## fabB 3-oxoacyl-[acyl-carrier-protein] synthase 1, Pseudomonas aeruginosa

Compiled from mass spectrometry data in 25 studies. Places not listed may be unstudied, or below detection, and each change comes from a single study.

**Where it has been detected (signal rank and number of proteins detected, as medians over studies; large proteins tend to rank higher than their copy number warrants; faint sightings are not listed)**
- cultured cells (Pseudomonas aeruginosa with Pseudomonas phage phiKZ) [no. 130 of 3000 (2 studies, 56 to 200)]
- cultured cells (Pseudomonas aeruginosa with Pseudomonas phage WCHPA-P1) [no. 190 of 3400 (1 study)]
- intracellular in epithelial cells (Pseudomonas aeruginosa with Homo sapiens) [no. 220 of 4200 (1 study)]
- pellicle biofilm [no. 160 of 1800 (1 study)]
- cultured cells [no. 230 of 2700 (19 studies, middle half 160 to 300)]

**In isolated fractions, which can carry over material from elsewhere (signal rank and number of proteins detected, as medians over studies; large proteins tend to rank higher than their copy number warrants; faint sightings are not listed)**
- cultured cells, cell surface [no. 45 of 930 (1 study)]
- cultured cells, soluble fraction [no. 85 of 2200 (1 study)]
- cultured cells, extracellular vesicles [no. 410 of 1800 (1 study)]

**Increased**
- nutrient-replete growth vs 48 h nitrogen starvation — Pseudomonas aeruginosa UCBPP-PA14 cells in MOPS minimal medium — 2.6× (n=4)
- 3 h vs 1 h of growth — Pseudomonas aeruginosa PA14 liquid cultures — 1.5× (n=4)

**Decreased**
- hydrogen peroxide (2 h) vs untreated 2 h control — Pseudomonas aeruginosa clinical isolate LESB58 grown in cation-adjusted Mueller-Hinton broth — 1.8× (n=4)
- carbenicillin (4 h) vs untreated 4 h control — Pseudomonas aeruginosa clinical isolate LESB58 grown in cation-adjusted Mueller-Hinton broth — 1.7× (n=4)